== GMPPB (NTP_transferase domain-containing protein) in Gallus gallus [F1P574] ==

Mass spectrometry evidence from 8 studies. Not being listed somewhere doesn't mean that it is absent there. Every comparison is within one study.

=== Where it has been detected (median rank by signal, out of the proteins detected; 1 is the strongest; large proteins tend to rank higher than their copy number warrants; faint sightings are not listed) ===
liver — rank 1400 of 5300 (1 study)
DT40 cells — rank 1400 of 5100 (2 studies, 1400 to 1500)
midbrain — rank 1500 of 5800 (1 study)
brain — rank 1600 of 6300 (1 study)
chondrogenic micromass culture — rank 1800 of 5900 (1 study)
embryonic fibroblasts — rank 1100 of 2300 (1 study)
bursa of Fabricius (Gallus gallus with Reticuloendotheliosis virus) — rank 1900 of 5600 (1 study)

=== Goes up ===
day 15 vs day 1 of chondrogenic culture, in chondrogenic micromass cultures from chicken embryonic limb bud chondroprogenitor cells: 2.2× (n=3)
day 6 vs day 1 of chondrogenic culture, in chondrogenic micromass cultures from chicken embryonic limb bud chondroprogenitor cells: 2.4× (n=3)